LOC_Os03g03600 – Fasciclin-like arabinogalactan protein 8, putative, expressed, Oryza sativa [Q8S5V0]

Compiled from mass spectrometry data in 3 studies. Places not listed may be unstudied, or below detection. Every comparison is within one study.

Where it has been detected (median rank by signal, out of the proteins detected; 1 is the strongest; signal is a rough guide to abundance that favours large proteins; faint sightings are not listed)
• shoot (Oryza sativa with Rhizoctonia solani) | #1100 of 4300 (1 study)
• shoot | #1300 of 4300 (1 study)
• leaf | #1600 of 4500 (2 studies, 570 to 2700)

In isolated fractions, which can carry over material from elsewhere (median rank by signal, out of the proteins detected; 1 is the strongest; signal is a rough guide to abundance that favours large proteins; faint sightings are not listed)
• shoot, extracellular vesicles | #480 of 3900 (1 study)
• shoot, extracellular vesicles (Oryza sativa with Rhizoctonia solani) | #630 of 3300 (1 study)